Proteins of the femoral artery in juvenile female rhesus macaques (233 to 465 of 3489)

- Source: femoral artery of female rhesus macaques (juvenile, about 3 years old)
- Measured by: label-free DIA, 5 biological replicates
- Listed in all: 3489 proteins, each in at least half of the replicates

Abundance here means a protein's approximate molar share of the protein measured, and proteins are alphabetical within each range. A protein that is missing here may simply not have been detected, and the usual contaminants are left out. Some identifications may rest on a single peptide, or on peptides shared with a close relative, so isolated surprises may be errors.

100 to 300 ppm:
A0A059TER6 (Microtubule-associated protein); A0A0X9Y1B6 (Envelope polyprotein); A0A1D5Q0T7; A0A1D5Q690; A0A1D5Q6M3; A0A1D5Q901; A0A1D5QIR6; A0A1D5QN55.
A0A1D5QNL2; A0A1D5QS02; A0A1D5QS65; A0A1D5QU34; A0A1D5QW32; A0A1D5QWZ3; A0A1I7Q478; ACTA1 (Actin, cytoplasmic 1).
ACTR3 (Actin-related protein 3); AKR1B1 (aldose reductase); AKR1C1 (Aldo-keto reductase family 1 member C1); ALDH2 (aldehyde dehydrogenase (NAD(+))); AMBP (Protein AMBP); ANXA4 (Annexin); ANXA7 (Annexin); ARF1 (ADP-ribosylation factor).
ARPC4 (Actin-related protein 2/3 complex subunit 4); ARPC5 (Actin-related protein 2/3 complex subunit 5); ASPN (Asporin); BANF1 (Barrier-to-autointegration factor); BCAM (Basal cell adhesion molecule); BLVRA (Biliverdin reductase A); BLVRB (Flavin reductase (NADPH)); CALM3 (EF-hand calcium-binding domain-containing protein 11).
CALR (Calreticulin); CAPZA2 (F-actin-capping protein subunit alpha); CAT (Catalase); CFL2 (Cofilin-2); CLIC1 (Chloride intracellular channel protein); CLTC (Clathrin heavy chain); CORO1B (Coronin); CS (Citrate synthase).
CSRP2 (Cysteine and glycine-rich protein 2); CSTB (Cystatin-B); CYCS (Cytochrome c); DDAH2 (DDAH family member 2, ADMA-independent); DLST (Dihydrolipoyllysine-residue succinyltransferase component of 2-oxoglutarate dehydrogenase complex, mitochondrial); DONSON (ATP synthase peripheral stalk subunit OSCP, mitochondrial); DTX2 (Protein deltex-2 isoform a); EEF2 (Elongation factor 2).
EFEMP1 (EGF-containing fibulin-like extracellular matrix protein 1); EGK_03076 (Xaa-Pro aminopeptidase 3); EGK_06509 (Olfactomedin-like protein 1); EGK_07364 (Stomatin); EGK_07504 (Collagen alpha-1(XV) chain); EGK_07584 (Transitional endoplasmic reticulum ATPase); EGK_08894 (Beta-2-glycoprotein 1); EGK_11809 (Histidine-rich glycoprotein).
EGK_16080 (Peptidyl-prolyl cis-trans isomerase); EGK_17651 (Pyruvate kinase); EGK_18625 (Ig-like domain-containing protein); EGK_19037 (RPE-spondin); EHD1 (EH domain-containing protein 1); ENO1 (phosphopyruvate hydratase); ERC2 (ELKS/RAB6-interacting/CAST family member 2); ETFB (Electron transfer flavoprotein subunit beta).
F6U045; F6VWI4; F6VZ47; F6X8A9; F6XR95; F6ZLR4; F7AG60; F7BS81.
F7EZT6; F7G7E5; F7GMW9; F7H1H7; F7HJS5; FABP3 (Fatty acid binding protein 3); FBLN1 (Fibulin-1); FBLN2 (Fibulin-2).
FERMT2 (Fermitin family homolog 2 isoform 2); GDI2 (Rab GDP dissociation inhibitor); GLO1 (Lactoylglutathione lyase); GNA13 (G protein subunit alpha 13); GOT2 (Aspartate aminotransferase); GPI (Glucose-6-phosphate isomerase); GPX1 (Glutathione peroxidase); GSTM4 (Glutathione S-transferase).
H9H2Z1; HAPLN1 (Hyaluronan and proteoglycan link protein 1); HNRNPK (Heterogeneous nuclear ribonucleoprotein K); HPX (Hemopexin); HRG (Histidine-rich glycoprotein); HSPB6 (Heat shock protein beta-6); HSPD1 (60 kDa heat shock protein, mitochondrial); IFITM10 (Cathepsin D).
ILK (Scaffold protein ILK); ITGA1 (Integrin alpha-1); KATNAL2 (Katanin p60 ATPase-containing subunit A-like 2); LDHB (L-lactate dehydrogenase); LOC694289 (Guanine nucleotide-binding protein G(s) subunit alpha); LOC714001 (Histone H2B); LOC720791 (Ribonuclease inhibitor); LOC722929 (Tubulin beta chain).
LTBP2 (Latent-transforming growth factor beta-binding protein 2); MCAM (Cell surface glycoprotein MUC18); MT-CO2 (Cytochrome c oxidase subunit 2); MYADM (Myeloid-associated differentiation marker); MYH10 (Myosin-10); MYL3 (Myosin light chain 3); MYO1C (Unconventional myosin-Ic); NCKAP1 (Nck-associated protein 1).
ORM1 (Alpha-1-acid glycoprotein); PCBP1 (Poly(rC)-binding protein 1); PDGFRB (Platelet-derived growth factor receptor beta); PDIA3 (Protein disulfide-isomerase); PDLIM5 (PDZ and LIM domain 5); PDLIM7 (PDZ and LIM domain protein 7); PLG (Plasminogen); PLS3 (Plastin-3).
PPIB (Peptidyl-prolyl cis-trans isomerase); PPM1J (Protein phosphatase, Mg2+/Mn2+ dependent 1J); PPP2CB (Serine/threonine-protein phosphatase); PRDX5 (Peroxiredoxin-5); PYGM (Alpha-1,4 glucan phosphorylase); RAB11B (small monomeric GTPase); RABL3 (Rab-like protein 3); RAC1 (small monomeric GTPase).
RAN (GTP-binding nuclear protein Ran); RPS27A (Ubiquitin-ribosomal protein eS31 fusion protein); RPS3 (Small ribosomal subunit protein uS3); RTN4 (Reticulon); SEPTIN8 (Septin); SERPINA3 (Alpha-1-antichymotrypsin); SERPINC1 (Antithrombin-III); SERPING1 (Plasma protease C1 inhibitor).
SLC25A3 (Solute carrier family 25 member 3); SLC25A4 (ADP/ATP translocase); SLC25A6 (ADP/ATP translocase); SLMAP (Sarcolemmal membrane-associated protein); SPTBN1 (Spectrin beta chain); SRI (Sorcin); STK11 (ATP synthase F(1) complex subunit delta, mitochondrial); STOML3 (Stomatin like 3).
SYNM (Synemin); TALDO1 (Transaldolase); THY1 (Thy-1 membrane glycoprotein); TKT (Transketolase); TLN2 (Talin 2); TRAP1 (Heat shock protein 75 kDa, mitochondrial); UBE2N (E2 ubiquitin-conjugating enzyme); UGP2 (UTP--glucose-1-phosphate uridylyltransferase).
UQCRC1 (Cytochrome b-c1 complex subunit 1, mitochondrial); VDAC2 (Non-selective voltage-gated ion channel VDAC2); YWHAB (14-3-3 protein beta/alpha).

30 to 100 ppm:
A0A1D5Q4L3; A0A1D5QMI0; A0A1D5QNS3; A0A1D5QX99; A0A1D5R1N5; A0A1D5R1V4; A0A1D5R456; A0A1D5R4U5; A0A1D5R724; A0A1D5RAL5; A0A1D5RCC9; A0A1D5RDJ3; A0A1D5RIU6; ABCA6 (ATP binding cassette subfamily A member 6); ACAT1 (Acetyl-CoA acetyltransferase, mitochondrial).
ADH5 (S-(hydroxymethyl)glutathione dehydrogenase); AHCY (Adenosylhomocysteinase); AKR1B10 (Aldo-keto reductase family 1 member B10); ANXA11 (Annexin); ARPC2 (Arp2/3 complex 34 kDa subunit); CACNA2D1 (Calcium voltage-gated channel auxiliary subunit alpha2delta 1); CAPZB (F-actin-capping protein subunit beta); CCT8 (T-complex protein 1 subunit theta); CDC42 (Cell division control protein 42 homolog); CLU (Clusterin); CNN2 (Calponin); CNN3 (Calponin); COMT (Catechol O-methyltransferase); COX5A (Cytochrome c oxidase subunit 5A, mitochondrial); DLD (Dihydrolipoyl dehydrogenase).
EGK_03985 (Transmembrane protein 43); EGK_04781 (Tensin-1); EGK_05014 (Low molecular weight phosphotyrosine protein phosphatase); EGK_06636 (UBZ4-type domain-containing protein); EGK_10413 (Peptidyl-prolyl cis-trans isomerase); EGK_14422 (Tubulin beta chain); EGK_17229 (Calnexin); EGK_17828 (Isocitrate dehydrogenase [NADP]); EGK_18511 (Nesprin-3); ESD (S-formylglutathione hydrolase); F1D884 (Anti-quaternary epitope monoclonal antibody heavy chain); F6SPT7; F6TVL9; F6ZCC4; F7H3X5.
FIP1L1 (receptor protein-tyrosine kinase); GLUD1 (Glutamate dehydrogenase 1, mitochondrial); HADHA (Trifunctional enzyme subunit alpha, mitochondrial); HNRNPU (Heterogeneous nuclear ribonucleoprotein U); HSPCA (Heat shock 90kDa protein 1, alpha); HTRA1 (Serine protease HTRA1); I2CTI4; I2CUW4; LAMA4 (Laminin subunit alpha-4); LMNB2 (Lamin-B2); LOC723314 (Uncharacterized protein); LTBP4 (Latent-transforming growth factor beta-binding protein 4); MACROH2A1 (MacroH2A.1 histone); NUTF2 (Nuclear transport factor 2); OGDH (2-oxoglutarate dehydrogenase complex component E1).
OSGEP (N(6)-L-threonylcarbamoyladenine synthase); P2RX1 (P2X purinoceptor); P4HB (Protein disulfide-isomerase); PDHB (Pyruvate dehydrogenase E1 component subunit beta); PGM1 (Phosphoglucomutase 1); PLEC (Plectin); PPP1R14A (Protein phosphatase 1 regulatory subunit 14); PPP2R1A (Protein phosphatase 2 scaffold subunit Aalpha); PRDX3 (Thioredoxin-dependent peroxide reductase, mitochondrial); RAB7A (Ras-related protein Rab-7a); RPL12 (Large ribosomal subunit protein uL11); RPN1 (Dolichyl-diphosphooligosaccharide--protein glycosyltransferase subunit 1); S100A11 (Protein S100); SNX3 (Sorting nexin-3); STIP1 (Stress-induced-phosphoprotein 1).
TMEM198 (Transmembrane protein 198); UBA1 (Ubiquitin-like modifier-activating enzyme 1); YWHAH (14-3-3 protein eta).